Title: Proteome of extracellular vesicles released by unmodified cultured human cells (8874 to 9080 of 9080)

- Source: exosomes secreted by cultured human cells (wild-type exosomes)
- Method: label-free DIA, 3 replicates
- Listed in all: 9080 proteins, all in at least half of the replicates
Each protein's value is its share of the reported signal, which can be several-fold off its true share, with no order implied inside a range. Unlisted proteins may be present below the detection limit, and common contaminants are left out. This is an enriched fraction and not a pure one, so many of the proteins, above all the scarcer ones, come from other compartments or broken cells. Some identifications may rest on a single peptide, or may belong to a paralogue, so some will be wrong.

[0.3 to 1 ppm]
gene	description
ACBD7	Acyl-CoA-binding domain-containing protein 7
ADAP1	Arf-GAP with dual PH domain-containing protein 1
ADGRG2	Adhesion G-protein coupled receptor G2
ADORA2B	Adenosine receptor A2b
AFAP1L2	Actin filament-associated protein 1-like 2
ANKRD39	Ankyrin repeat domain-containing protein 39
ARAP2	Arf-GAP with Rho-GAP domain, ANK repeat and PH domain-containing protein 2
ARHGEF17	Rho guanine nucleotide exchange factor 17
ATAD3B	ATPase family AAA domain-containing protein 3B
BCL9	B-cell CLL/lymphoma 9 protein
BDKRB2	B2 bradykinin receptor
C1RL	Complement C1r subcomponent-like protein
CAB39L	Calcium-binding protein 39-like
CACNB2	Voltage-dependent L-type calcium channel subunit beta-2
CCDC102B	Coiled-coil domain-containing protein 102B
CCDC69	Coiled-coil domain-containing protein 69
CCL20	C-C motif chemokine 20
CCN3	CCN family member 3
CDCA5	Sororin
CENPW	Centromere protein W
CFAP69	Cilia- and flagella-associated protein 69
CHCHD4	Mitochondrial intermembrane space import and assembly protein 40
CHN2	Beta-chimaerin
CHRNA5	Neuronal acetylcholine receptor subunit alpha-5
CLASRP	CLK4-associating serine/arginine rich protein
CNNM1	Metal transporter CNNM1
COA4	Cytochrome c oxidase assembly factor 4 homolog, mitochondrial
COQ6	Ubiquinone biosynthesis monooxygenase COQ6, mitochondrial
CRACDL	CRACD-like protein
CREG2	Protein CREG2
CSMD1	CUB and sushi domain-containing protein 1
CSRNP2	Cysteine/serine-rich nuclear protein 2
CXCL16	C-X-C motif chemokine 16
DAZ2/DAZ4/DAZ1/…	Deleted in azoospermia protein 2
DHTKD1	2-oxoadipate dehydrogenase complex component E1
DQX1	ATP-dependent RNA helicase homolog DQX1
DTD2	D-aminoacyl-tRNA deacylase 2
DYSF	Dysferlin
DZIP1	Cilium assembly protein DZIP1
E2F1	Transcription factor E2F1
EGF	Pro-epidermal growth factor
ELMOD3	ELMO domain-containing protein 3
ELSPBP1	Epididymal sperm-binding protein 1
FAM110B	Protein FAM110B
FAM151B	Protein FAM151B
FAM199X	Protein FAM199X
FAM83G	Protein FAM83G
FGF5	Fibroblast growth factor 5
FHIT	Bis(5'-adenosyl)-triphosphatase
FOXO3B	Forkhead box protein O3B
FOXO4	Forkhead box protein O4
FYTTD1	UAP56-interacting factor
GAP43	Neuromodulin
GASK1A	Golgi-associated kinase 1A
GCHFR	GTP cyclohydrolase 1 feedback regulatory protein
GLIPR1	Glioma pathogenesis-related protein 1
GOLGA8M	Golgin subfamily A member 8M
GPRASP3	G protein-coupled receptor associated sorting protein 3
GRIN2A	Glutamate receptor ionotropic, NMDA 2A
GTF3A	Transcription factor IIIA
HDDC3	Guanosine-3',5'-bis(diphosphate) 3'-pyrophosphohydrolase MESH1
HES4	Transcription factor HES-4
HMGN2	Non-histone chromosomal protein HMG-17
HSD17B8	(3R)-3-hydroxyacyl-CoA dehydrogenase
IGFBP4	Insulin-like growth factor-binding protein 4
IL17RD	Interleukin-17 receptor D
ITGB3	Integrin beta-3
KAZN	Kazrin
KIAA1191	Putative monooxygenase p33MONOX
LAMB4	Laminin subunit beta-4
LIN37	Protein lin-37 homolog
LPCAT2	Lysophosphatidylcholine acyltransferase 2
LRRC8B	Volume-regulated anion channel subunit LRRC8B
LTO1	Protein LTO1 homolog
MBLAC1	Metallo-beta-lactamase domain-containing protein 1
MDFIC	MyoD family inhibitor domain-containing protein
MEGF6	Multiple epidermal growth factor-like domains protein 6
MEIOC	Meiosis-specific coiled-coil domain-containing protein MEIOC
MIGA2	Mitoguardin 2
MITF	Microphthalmia-associated transcription factor
MSL1	Male-specific lethal 1 homolog
MSL2	E3 ubiquitin-protein ligase MSL2
MTUS1	Microtubule-associated tumor suppressor 1
MXRA7	Matrix-remodeling-associated protein 7
NDUFA10	NADH dehydrogenase [ubiquinone] 1 alpha subcomplex subunit 10, mitochondrial
NDUFA7	NADH dehydrogenase [ubiquinone] 1 alpha subcomplex subunit 7
NDUFAF5	Arginine-hydroxylase NDUFAF5, mitochondrial
NIPSNAP2	Protein NipSnap homolog 2
NKX2-1/NKX2-4	Homeobox protein Nkx-2.1
NME6	Nucleoside diphosphate kinase 6
NOTUM	Palmitoleoyl-protein carboxylesterase NOTUM
NR4A3	Nuclear receptor subfamily 4 group A member 3
NSG1	Neuronal vesicle trafficking-associated protein 1
NUAK1	NUAK family SNF1-like kinase 1
OSMR	Oncostatin-M-specific receptor subunit beta
OXNAD1	Oxidoreductase NAD-binding domain-containing protein 1
PALB2	Partner and localizer of BRCA2
PAPPA2	Pappalysin-2
PARD6A	Partitioning defective 6 homolog alpha
PARP10	Protein mono-ADP-ribosyltransferase PARP10
PCDHGA1	Protocadherin gamma-A1
PCDHGB1	Protocadherin gamma-B1
PCDHGB5	Protocadherin gamma-B5
PDE4D	3',5'-cyclic-AMP phosphodiesterase 4D
PDSS2	All trans-polyprenyl-diphosphate synthase PDSS2
PDYN	Proenkephalin-B
PKNOX2	Homeobox protein PKNOX2
POC1B	POC1 centriolar protein homolog B
POLG	DNA polymerase subunit gamma-1
POLRMT	DNA-directed RNA polymerase, mitochondrial
POU3F3/POU3F2/POU5F1/…	POU domain, class 3, transcription factor 3
PRUNE2	Protein prune homolog 2
PTK2B	Protein-tyrosine kinase 2-beta
PTPRB	Receptor-type tyrosine-protein phosphatase beta
PUSL1	tRNA pseudouridine synthase-like 1
R3HDM2	R3H domain-containing protein 2
RALGPS1	Ras-specific guanine nucleotide-releasing factor RalGPS1
RBM3	RNA-binding protein 3
RBPMS	RNA-binding protein with multiple splicing
RIPOR2	Rho family-interacting cell polarization regulator 2
RSRC1	Serine/Arginine-related protein 53
RSRP1	Arginine/serine-rich protein 1
SDF2	Stromal cell-derived factor 2
SEMA3B	Semaphorin-3B
SERPINA3	Alpha-1-antichymotrypsin
SETD5	Histone-lysine N-methyltransferase SETD5
SGMS2	Phosphatidylcholine:ceramide cholinephosphotransferase 2
SH3RF3	E3 ubiquitin-protein ligase SH3RF3
SHBG	Sex hormone-binding globulin
SKAP2	Src kinase-associated phosphoprotein 2
SLF1	SMC5-SMC6 complex localization factor protein 1
SLITRK1	SLIT and NTRK-like protein 1
SORCS1	VPS10 domain-containing receptor SorCS1
SPRY2	Protein sprouty homolog 2
SSC5D	Soluble scavenger receptor cysteine-rich domain-containing protein SSC5D
ST6GAL2	Beta-galactoside alpha-2,6-sialyltransferase 2
SUSD2	Sushi domain-containing protein 2
SYNM	Synemin
TAF15	TATA-binding protein-associated factor 2N
TBX1	T-box transcription factor TBX1
TGIF1/TGIF2	Homeobox protein TGIF1
TMEM117	Transmembrane protein 117
TMEM132E	Transmembrane protein 132E
TNFRSF19	Tumor necrosis factor receptor superfamily member 19
TNFRSF1A	Tumor necrosis factor receptor superfamily member 1A
TP53INP2	Tumor protein p53-inducible nuclear protein 2
TPK1	Thiamine pyrophosphokinase 1
TPPP	Tubulin polymerization-promoting protein
TRMT10A	tRNA methyltransferase 10 homolog A
TUFT1	Tuftelin
TXNRD2	Thioredoxin reductase 2, mitochondrial
UBE2F	NEDD8-conjugating enzyme UBE2F
ZCCHC12	Zinc finger CCHC domain-containing protein 12
ZDHHC18	Palmitoyltransferase ZDHHC18
ZEB2	Zinc finger E-box-binding homeobox 2
ZMYM6	Zinc finger MYM-type protein 6
ZNF185	Zinc finger protein 185
ZNF267	Zinc finger protein 267
ZNF292	Zinc finger protein 292
ZNF512B	Zinc finger protein 512B
ZNF563	Zinc finger protein 563
ZNF586	Zinc finger protein 586
ZNF621	Zinc finger protein 621

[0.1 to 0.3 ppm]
gene	name
ABCB10	ATP-binding cassette sub-family B member 10, mitochondrial
ACAP1	Arf-GAP with coiled-coil, ANK repeat and PH domain-containing protein 1
ANKEF1	Ankyrin repeat and EF-hand domain-containing protein 1
ATP10D	Phospholipid-transporting ATPase VD
ATP6V0C	V-type proton ATPase 16 kDa proteolipid subunit c
CMC1	COX assembly mitochondrial protein homolog
COQ7	NADPH-dependent 3-demethoxyubiquinone 3-hydroxylase, mitochondrial
CRELD2	Protein disulfide isomerase CRELD2
DOT1L	Histone-lysine N-methyltransferase, H3 lysine-79 specific
DTX3L	E3 ubiquitin-protein ligase DTX3L
DUSP15	Dual specificity protein phosphatase 15
E2F8	Transcription factor E2F8
ECM1	Extracellular matrix protein 1
FAM50B	Protein FAM50B
HEPH	Hephaestin
HERC6	Probable E3 ubiquitin-protein ligase HERC6
HVCN1	Voltage-gated hydrogen channel 1
IL17RB	Interleukin-17 receptor B
LRG1	Leucine-rich alpha-2-glycoprotein
MAP6D1	MAP6 domain-containing protein 1
NAPRT	Nicotinate phosphoribosyltransferase
NHS	Actin remodeling regulator NHS
NTAN1	Protein N-terminal asparagine amidohydrolase
NTNG1	Netrin-G1
OBSCN	Obscurin
PABIR1	PPP2R1A-PPP2R2A-interacting phosphatase regulator 1
PAWR	PRKC apoptosis WT1 regulator protein
PCBD2	Pterin-4-alpha-carbinolamine dehydratase 2
RAB11FIP4	Rab11 family-interacting protein 4
RASSF6	Ras association domain-containing protein 6
RNF135	E3 ubiquitin-protein ligase RNF135
RNPC3	RNA-binding region-containing protein 3
RYR2	Ryanodine receptor 2
SLCO2A1	Solute carrier organic anion transporter family member 2A1
SLCO3A1	Solute carrier organic anion transporter family member 3A1
SOD3	Extracellular superoxide dismutase [Cu-Zn]
SSTR2	Somatostatin receptor type 2
TMEM100	Transmembrane protein 100
UBE2W	Ubiquitin-conjugating enzyme E2 W
WNT9A	Protein Wnt-9a
ZNF432	Zinc finger protein 432
ZNF462	Zinc finger protein 462

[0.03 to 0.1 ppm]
gene	protein
BDP1	Transcription factor TFIIIB component B'' homolog
CPQ	Carboxypeptidase Q